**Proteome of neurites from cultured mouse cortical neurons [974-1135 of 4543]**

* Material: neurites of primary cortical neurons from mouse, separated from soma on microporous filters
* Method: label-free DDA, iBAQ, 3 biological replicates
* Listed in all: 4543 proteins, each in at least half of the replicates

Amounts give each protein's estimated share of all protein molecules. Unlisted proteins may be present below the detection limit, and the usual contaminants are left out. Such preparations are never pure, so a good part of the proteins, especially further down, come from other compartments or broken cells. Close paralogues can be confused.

| symbol | accession | protein | amount (%) | known location |
| --- | --- | --- | --- | --- |
| Rdh11 | Q9QYF1 | Retinol dehydrogenase 11 | 0.015 | endoplasmic reticulum |
| Epm2aip1 | Q8VEH5 | EPM2A-interacting protein 1 | 0.015 | endoplasmic reticulum |
| Alcam | Q61490 | CD166 antigen | 0.015 | cell membrane and cell projection |
| Sestd1 | Q80UK0 | SEC14 domain and spectrin repeat-containing protein 1 | 0.015 |  |
| Neo1 | P97798 | Neogenin | 0.015 | cell membrane |
| Rbbp9 | O88851 | Serine hydrolase RBBP9 | 0.015 |  |
| Slc8a1 | P70414 | Sodium/calcium exchanger 1 | 0.015 | cell membrane |
| Dync1li2 | Q6PDL0 | Cytoplasmic dynein 1 light intermediate chain 2 | 0.015 | cytoplasm and cytoskeleton |
| Pgam5 | Q8BX10 | Serine/threonine-protein phosphatase PGAM5, mitochondrial | 0.015 | mitochondrion |
| Pex19 | Q8VCI5 | Peroxisomal biogenesis factor 19 | 0.015 | cytoplasm and peroxisome |
| Dlg3 | P70175 | Disks large homolog 3 | 0.015 |  |
| Scamp3 | O35609 | Secretory carrier-associated membrane protein 3 | 0.015 | membrane |
| Gart | Q64737 | Trifunctional purine biosynthetic protein adenosine-3 | 0.015 |  |
| Slc7a5 | Q9Z127 | Large neutral amino acids transporter small subunit 1 | 0.015 | apical cell membrane and cell membrane |
| G6pdx | Q00612 | Glucose-6-phosphate 1-dehydrogenase X | 0.015 | cytoplasm and cytosol |
| Nans | Q99J77 | N-acetylneuraminate-9-phosphate synthase | 0.015 | cytoplasm |
| Snx4 | Q91YJ2 | Sorting nexin-4 | 0.015 | early endosome and early endosome membrane |
| Ugp2 | Q91ZJ5 | UTP--glucose-1-phosphate uridylyltransferase | 0.015 | cytoplasm |
| P4hb | P09103 | Protein disulfide-isomerase | 0.015 | endoplasmic reticulum and melanosome |
| Vps37c | Q8R105 | Vacuolar protein sorting-associated protein 37C | 0.015 | late endosome membrane |
| Nif3l1 | Q9EQ80 | NIF3-like protein 1 | 0.015 | cytoplasm and nucleus |
| Sccpdh | Q8R127 | Saccharopine dehydrogenase-like oxidoreductase | 0.015 |  |
| Kif5b | Q61768 | Kinesin-1 heavy chain | 0.015 | cytoplasm and cytoskeleton |
| Pak2 | Q8CIN4 | Serine/threonine-protein kinase PAK 2 | 0.015 | cytoplasm and nucleus |
| Kpna4 | O35343 | Importin subunit alpha-3 | 0.015 | cytoplasm and nucleus |
| Slc17a7 | Q3TXX4 | Vesicular glutamate transporter 1 | 0.015 | cytoplasmic vesicle and secretory vesicle |
| Ran | P62827 | GTP-binding nuclear protein Ran | 0.015 | nucleus and cytoplasm |
| Slc6a1 | P31648 | Sodium- and chloride-dependent GABA transporter 1 | 0.015 | cell membrane and presynapse |
| Pcsk1n | Q9QXV0 | ProSAAS | 0.015 | secreted and Golgi |
| Cul3 | Q9JLV5 | Cullin-3 | 0.015 | nucleus and Golgi |
| Pitpnb | P53811 | Phosphatidylinositol transfer protein beta isoform | 0.015 | Golgi and endoplasmic reticulum |
| Atp1b3 | P97370 | Sodium/potassium-transporting ATPase subunit beta-3 | 0.015 | apical cell membrane and basolateral cell membrane |
| Arl8b | Q9CQW2 | ADP-ribosylation factor-like protein 8B | 0.015 | late endosome membrane and lysosome |
| Dctn4 | Q8CBY8 | Dynactin subunit 4 | 0.015 | cytoplasm and cytoskeleton |
| Exoc1 | Q8R3S6 | Exocyst complex component 1 | 0.015 | midbody and midbody ring |
| Pa2g4 | P50580 | Proliferation-associated protein 2G4 | 0.015 | cytoplasm and nucleus |
| Hdhd2 | Q3UGR5 | Haloacid dehalogenase-like hydrolase domain-containing protein 2 | 0.014 |  |
| Faah | O08914 | Fatty-acid amide hydrolase 1 | 0.014 | endoplasmic reticulum and Golgi |
| Sec61b | Q9CQS8 | Protein transport protein Sec61 subunit beta | 0.014 | endoplasmic reticulum |
| Cspg5 | Q71M36 | Chondroitin sulfate proteoglycan 5 | 0.014 | cell membrane and synaptic cell membrane |
| Ptprd | Q64487 | Receptor-type tyrosine-protein phosphatase delta | 0.014 | membrane |
| Ngef | Q8CHT1 | Ephexin-1 | 0.014 | cytoplasm and membrane |
| Brsk1 | Q5RJI5 | Serine/threonine-protein kinase BRSK1 | 0.014 | cytoplasm and nucleus |
| Ppp1r14b | Q62084 | Protein phosphatase 1 regulatory subunit 14B | 0.014 | cytoplasm |
| Ppp1r1b | Q60829 | Protein phosphatase 1 regulatory subunit 1B | 0.014 | cytoplasm |
| Polr2m | A0A3B2WBC6 | Polymerase (RNA) II (DNA directed) polypeptide M | 0.014 |  |
| Mturn | Q8CGA4 | Maturin | 0.014 | cytoplasm |
| Ogt | Q8CGY8 | UDP-N-acetylglucosamine--peptide N-acetylglucosaminyltransferase 110 kDa subunit | 0.014 | cytoplasm and nucleus |
| Ppp5c | Q60676 | Serine/threonine-protein phosphatase 5 | 0.014 | nucleus and cytoplasm |
| Plgrkt | Q9D3P8 | Plasminogen receptor (KT) | 0.014 | cell membrane |
| Nudcd3 | Q8R1N4 | NudC domain-containing protein 3 | 0.014 |  |
| Eif2s1 | Q6ZWX6 | Eukaryotic translation initiation factor 2 subunit 1 | 0.014 | cytoplasm and stress granule |
| Dnal1 | Q05A62 | Dynein axonemal light chain 1 | 0.014 | cytoplasm and cytoskeleton |
| Nfasc | Q810U3 | Neurofascin | 0.014 | cell membrane |
| Vps50 | Q8CI71 | Syndetin | 0.014 | recycling endosome and membrane |
| Lamtor5 | Q9D1L9 | Ragulator complex protein LAMTOR5 | 0.014 | lysosome and cytoplasm |
| Cat | P24270 | Catalase | 0.014 | peroxisome |
| Dctn6 | Q9WUB4 | Dynactin subunit 6 | 0.014 | cytoplasm and cytoskeleton |
| Mtmr9 | Q9Z2D0 | Myotubularin-related protein 9 | 0.014 | cytoplasm and cell projection |
| Camsap3 | Q80VC9 | Calmodulin-regulated spectrin-associated protein 3 | 0.014 | cytoplasm and cytoskeleton |
| Nwd2 | Q6P5U7 | NACHT and WD repeat domain-containing protein 2 | 0.014 |  |
| Klc2 | O88448 | Kinesin light chain 2 | 0.014 | cytoplasm and cytoskeleton |
| Ndrg2 | Q9QYG0 | Protein NDRG2 | 0.014 | cytoplasm and perinuclear region |
| Necab1 | Q8BG18 | N-terminal EF-hand calcium-binding protein 1 | 0.014 | cytoplasm |
| Snf8 | Q9CZ28 | Vacuolar-sorting protein SNF8 | 0.014 | cytoplasm and endosome membrane |
| Ap3m1 | Q9JKC8 | AP-3 complex subunit mu-1 | 0.014 | Golgi and cytoplasmic vesicle membrane |
| Ndufb8 | Q9D6J5 | NADH dehydrogenase [ubiquinone] 1 beta subcomplex subunit 8, mitochondrial | 0.014 | mitochondrion |
| Slc6a17 | Q8BJI1 | Sodium-dependent neutral amino acid transporter SLC6A17 | 0.014 | cytoplasmic vesicle and secretory vesicle |
| Vps28 | Q9D1C8 | Vacuolar protein sorting-associated protein 28 homolog | 0.014 | cell membrane and late endosome membrane |
| Bax | Q07813 | Apoptosis regulator BAX | 0.014 | mitochondrion and cytoplasm |
| Bola1 | Q9D8S9 | BolA-like protein 1 | 0.014 | mitochondrion |
| Ube2i | P63280 | SUMO-conjugating enzyme UBC9 | 0.014 | nucleus and cytoplasm |
| Kpna6 | O35345 | Importin subunit alpha-7 | 0.014 | cytoplasm |
| Apoo | Q9DCZ4 | MICOS complex subunit Mic26 | 0.014 | mitochondrion and endoplasmic reticulum |
| Eif4a1 | P60843 | Eukaryotic initiation factor 4A-I | 0.013 | cytoplasm and perinuclear region |
| Chmp1a | Q921W0 | Charged multivesicular body protein 1a | 0.013 | cytoplasm and endosome membrane |
| Dnm3 | Q8BZ98 | Dynamin-3 | 0.013 | cytoplasm and cytoskeleton |
| Prpsap2 | Q8R574 | Phosphoribosyl pyrophosphate synthase-associated protein 2 | 0.013 |  |
| Xpo1 | Q6P5F9 | Exportin-1 | 0.013 | cytoplasm and nucleus |
| Rnf14 | Q9JI90 | E3 ubiquitin-protein ligase RNF14 | 0.013 | cytoplasm and nucleus |
| Lztfl1 | Q9JHQ5 | Leucine zipper transcription factor-like protein 1 | 0.013 | cytoplasm |
| Letm1 | Q9Z2I0 | Mitochondrial proton/calcium exchanger protein | 0.013 | mitochondrion |
| Ablim1 | Q8K4G5 | Actin-binding LIM protein 1 | 0.013 | cytoplasm and cytoskeleton |
| Pdcd6ip | Q9WU78 | Programmed cell death 6-interacting protein | 0.013 | cytoplasm and cytosol |
| Glrx5 | Q80Y14 | Glutaredoxin-related protein 5, mitochondrial | 0.013 | mitochondrion |
| Cul2 | Q9D4H8 | Cullin-2 | 0.013 | nucleus |
| Ubl4a | P21126 | Ubiquitin-like protein 4A | 0.013 | cytoplasm and cytosol |
| Pmm1 | O35621 | Phosphomannomutase 1 | 0.013 | cytoplasm |
| Kcnab2 | P62482 | Voltage-gated potassium channel subunit beta-2 | 0.013 | cytoplasm and membrane |
| Myo18a | Q9JMH9 | Unconventional myosin-XVIIIa | 0.013 | Golgi and cytoplasm |
| Plaa | P27612 | Phospholipase A-2-activating protein | 0.013 | nucleus and cytoplasm |
| Ddt | O35215 | D-dopachrome decarboxylase | 0.013 | cytoplasm |
| Bsn | O88737 | Protein bassoon | 0.013 | cytoplasm and presynaptic active zone |
| Ubxn6 | Q99PL6 | UBX domain-containing protein 6 | 0.013 | cytoplasm and cytosol |
| Psmd5 | Q8BJY1 | 26S proteasome non-ATPase regulatory subunit 5 | 0.013 |  |
| Psph | Q99LS3 | Phosphoserine phosphatase | 0.013 | cytoplasm and cytosol |
| Hsp90b1 | P08113 | Endoplasmin | 0.013 | endoplasmic reticulum and sarcoplasmic reticulum lumen |
| Tmem30a | Q8VEK0 | Cell cycle control protein 50A | 0.013 | membrane and cell membrane |
| Drg2 | Q9QXB9 | Developmentally-regulated GTP-binding protein 2 | 0.013 | nucleus and cytoplasm |
| Dpm3 | Q9D1Q4 | Dolichol-phosphate mannosyltransferase subunit 3 | 0.013 | endoplasmic reticulum |
| Snx12 | O70493 | Sorting nexin-12 | 0.013 | membrane |
| Lta4h | P24527 | Leukotriene A-4 hydrolase | 0.013 | cytoplasm |
| Evl | P70429 | Ena/VASP-like protein | 0.013 | cytoplasm and cytoskeleton |
| Arfgap1 | Q9EPJ9 | ADP-ribosylation factor GTPase-activating protein 1 | 0.013 | cytoplasm and Golgi |
| Nrxn3 | Q6P9K9 | Neurexin-3 | 0.013 | presynaptic cell membrane |
| Ptk2b | Q9QVP9 | Protein-tyrosine kinase 2-beta | 0.013 | cytoplasm and perinuclear region |
| Arhgap35 | Q91YM2 | Rho GTPase-activating protein 35 | 0.013 | cytoplasm and cytoskeleton |
| Tmx2 | Q9D710 | Thioredoxin-related transmembrane protein 2 | 0.013 | endoplasmic reticulum and mitochondrion |
| Ptprs | B0V2N1 | Receptor-type tyrosine-protein phosphatase S | 0.013 | cell membrane and cell projection |
| Cdh2 | P15116 | Cadherin-2 | 0.013 | cell membrane and sarcolemma |
| Capzb | A2AMW0 | F-actin-capping protein subunit beta | 0.013 |  |
| Exoc5 | Q3TPX4 | Exocyst complex component 5 | 0.012 | cytoplasm and midbody |
| Rap2a | Q80ZJ1 | Ras-related protein Rap-2a | 0.012 | midbody and cell projection |
| Acsl3 | Q9CZW4 | Fatty acid CoA ligase Acsl3 | 0.012 | mitochondrion and peroxisome |
| Cdc42bpb | Q7TT50 | Serine/threonine-protein kinase MRCK beta | 0.012 | cytoplasm and cell membrane |
| Rhof | Q8BYP3 | Rho-related GTP-binding protein RhoF | 0.012 | cell membrane and cytoplasm |
| Ppp2r5b | Q6PD28 | Serine/threonine-protein phosphatase 2A 56 kDa regulatory subunit beta isoform | 0.012 | cytoplasm |
| Cpne4 | Q8BLR2 | Copine-4 | 0.012 |  |
| Fxyd6 | Q9D164 | FXYD domain-containing ion transport regulator 6 | 0.012 | cell membrane |
| Ctsb | P10605 | Cathepsin B | 0.012 | lysosome and melanosome |
| Eif4e | P63073 | Eukaryotic translation initiation factor 4E | 0.012 | cytoplasm and p-body |
| Snx7 | Q9CY18 | Sorting nexin-7 | 0.012 | early endosome membrane |
| Pef1 | Q8BFY6 | Peflin | 0.012 | cytoplasm and endoplasmic reticulum |
| Acot9/Acot10 | Q9R0X4 | Acyl-coenzyme A thioesterase 9, mitochondrial | 0.012 | mitochondrion |
| Carm1 | Q9WVG6 | Histone-arginine methyltransferase CARM1 | 0.012 | nucleus and cytoplasm |
| Dad1 | P61804 | Dolichyl-diphosphooligosaccharide--protein glycosyltransferase subunit DAD1 | 0.012 | endoplasmic reticulum |
| Dhcr7 | O88455 | 7-dehydrocholesterol reductase | 0.012 | endoplasmic reticulum |
| Exoc3 | Q6KAR6 | Exocyst complex component 3 | 0.012 | cytoplasm and perinuclear region |
| Gpc1 | Q9QZF2 | Glypican-1 | 0.012 | cell membrane and endosome |
| Naxd | Q9CZ42 | ATP-dependent (S)-NAD(P)H-hydrate dehydratase | 0.012 | mitochondrion |
| Ric8a | Q3TIR3 | Chaperone Ric-8A | 0.012 | cytoplasm and cell cortex |
| Vps25 | Q9CQ80 | Vacuolar protein-sorting-associated protein 25 | 0.012 | cytoplasm and endosome membrane |
| Rab11b | P46638 | Ras-related protein Rab-11B | 0.012 | recycling endosome membrane and cytoplasmic vesicle |
| Fhl1 | P97447 | Four and a half LIM domains protein 1 | 0.012 | cytoplasm and nucleus |
| Cryzl1 | Q921W4 | Quinone oxidoreductase-like protein 1 | 0.012 | early endosome |
| Necab2 | Q91ZP9 | N-terminal EF-hand calcium-binding protein 2 | 0.012 | cytoplasm and cell projection |
| Mtfr1l | Q9CWE0 | Mitochondrial fission regulator 1-like | 0.012 | mitochondrion |
| Purb | O35295 | Transcriptional regulator protein Pur-beta | 0.012 | nucleus |
| Exoc4 | O35382 | Exocyst complex component 4 | 0.012 | midbody and midbody ring |
| Lrrc47 | Q505F5 | Leucine-rich repeat-containing protein 47 | 0.012 |  |
| Panx1 | Q9JIP4 | Pannexin-1 | 0.012 | cell membrane and endoplasmic reticulum |
| Sfxn5 | Q925N0 | Sideroflexin-5 | 0.012 | mitochondrion |
| Rps8 | P62242 | Small ribosomal subunit protein eS8 | 0.012 | cytoplasm and membrane |
| Nit2 | Q9JHW2 | Omega-amidase NIT2 | 0.012 | cytoplasm |
| Lrpprc | Q6PB66 | Leucine-rich PPR motif-containing protein, mitochondrial | 0.012 | mitochondrion and nucleus |
| Numbl | O08919 | Numb-like protein | 0.012 | cytoplasm |
| Aldh9a1 | Q9JLJ2 | 4-trimethylaminobutyraldehyde dehydrogenase | 0.012 | cytoplasm and cytosol |
| Rab21 | P35282 | Ras-related protein Rab-21 | 0.012 | endoplasmic reticulum and Golgi |
| Arf2 | Q8BSL7 | ADP-ribosylation factor 2 | 0.012 | Golgi |
| Rbm3 | O89086 | RNA-binding protein 3 | 0.012 | nucleus and cytoplasm |
| Ttyh1 | Q9D3A9 | Protein tweety homolog 1 | 0.012 | cell membrane |
| Rap1b | Q99JI6 | Ras-related protein Rap-1b | 0.012 | cell membrane and cytoplasm |
| Msmo1 | Q9CRA4 | Methylsterol monooxygenase 1 | 0.012 | endoplasmic reticulum |
| Fam171a2 | A2A699 | Protein FAM171A2 | 0.012 | membrane |
| Shtn1 | Q8K2Q9 | Shootin-1 | 0.011 | perikaryon and cell projection |
| Vac14 | Q80WQ2 | Protein VAC14 homolog | 0.011 | endosome membrane and microsome membrane |
| Agap3 | Q8VHH5 | Arf-GAP with GTPase, ANK repeat and PH domain-containing protein 3 | 0.011 | cytoplasm |
| Gnai3 | Q9DC51 | Guanine nucleotide-binding protein G(i) subunit alpha-3 | 0.011 | cytoplasm and cell membrane |
| Anxa7 | Q07076 | Annexin A7 | 0.011 |  |
| Ubxn1 | Q922Y1 | UBX domain-containing protein 1 | 0.011 | cytoplasm |
| Impact | O55091 | Protein IMPACT | 0.011 | cytoplasm |
| Ndufb5 | Q9CQH3 | NADH dehydrogenase [ubiquinone] 1 beta subcomplex subunit 5, mitochondrial | 0.011 | mitochondrion |